C10orf67, Uncharacterized protein C10orf67, mitochondrial in Homo sapiens

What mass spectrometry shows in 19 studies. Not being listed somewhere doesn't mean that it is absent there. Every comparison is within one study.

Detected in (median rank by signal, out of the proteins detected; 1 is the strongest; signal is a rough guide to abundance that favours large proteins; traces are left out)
gingival fibroblasts (Homo sapiens with Human alphaherpesvirus 1) [no. 160 of 5200 (1 study)]
adrenal gland [no. 400 of 6300 (1 study)]
choroid plexus organoids [no. 1100 of 6300 (1 study)]
iPSC-derived astrocytes [no. 1800 of 6900 (2 studies, 320 to 3300)]
intestinal organoid monolayers (Homo sapiens with microbial community) [no. 2100 of 6300 (1 study)]
Huh7 xenograft tumor (Homo sapiens with Mus musculus) [no. 2000 of 4400 (1 study)]
intestinal organoid monolayers [no. 2500 of 6300 (1 study)]
T-REx-293 cells [no. 4500 of 8900 (1 study)]
cerebral organoids [no. 4200 of 6800 (2 studies, 3900 to 4600)]
A549 cells [no. 5100 of 8800 (2 studies, 4600 to 5600)]

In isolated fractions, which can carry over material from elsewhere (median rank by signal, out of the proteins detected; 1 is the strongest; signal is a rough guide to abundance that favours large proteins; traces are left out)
foreskin fibroblasts, nucleus [no. 58 of 4500 (1 study)]
iPSC-derived cardiac fibroblast matrix, decellularized extracellular matrix [no. 71 of 5700 (1 study)]
foreskin fibroblasts, cytoplasm [no. 240 of 5900 (1 study)]

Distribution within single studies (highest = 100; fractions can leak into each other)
RPMI-7951 cells 100, G-361 cells 43, SK-MEL-3 cells 27, SK-MEL-1 cells 27, down to SH-4 cells 11
SNU-387 cells 100, PH5CH hepatocytes 36, HLE cells 35, SNU-182 cells 33, down to HepG2 cells 4
SNU-387 cells 100, PH5CH cells 35, HLE cells 35, SNU-182 cells 33, down to HepG2 cells 4

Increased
decellularized extracellular matrix deposited by iPSC-derived cardiac fibroblasts; pro-fibrotic conditions (no bFGF, higher seeding density) vs control (bFGF): 2.8x (n=3)
human MCF7 breast cancer cells; long-term estrogen deprivation vs parental regular medium: 1.8x (n=3)

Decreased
large extracellular vesicles isolated from blood plasma of healthy adults; 7 days storage vs immediate processing, citrate tube: 3.2x (n=3)
human HMC3 microglial cells; Torin2 (24 h) vs DMSO: 2.5x (n=3)

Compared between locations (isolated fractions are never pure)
Homo sapiens foreskin fibroblasts; nuclear vs cytoplasmic fraction, mock-infected: 6.2x higher (n=3)
Homo sapiens; HepG2 cells vs PH5CH hepatocytes: 7.9x lower (n=3)